**KCMF1 (E3 ubiquitin-protein ligase KCMF1), Bos taurus**

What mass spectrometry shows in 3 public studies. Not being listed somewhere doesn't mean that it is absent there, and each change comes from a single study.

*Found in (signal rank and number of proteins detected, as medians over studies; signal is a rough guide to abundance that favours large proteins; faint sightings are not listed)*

- myoblasts; no. 2500 of 4800 (1 study)
- kidney; no. 3600 of 5200 (1 study)

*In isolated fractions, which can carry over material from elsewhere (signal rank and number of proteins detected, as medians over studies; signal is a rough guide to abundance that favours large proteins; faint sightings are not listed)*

- fetal bovine serum, small extracellular vesicles; no. 180 of 800 (1 study)

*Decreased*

- conventional differentiation medium vs undifferentiated myoblasts in myoblast medium, in primary bovine myoblast lines derived from skeletal muscle and expanded in culture: 1.5x (n=2)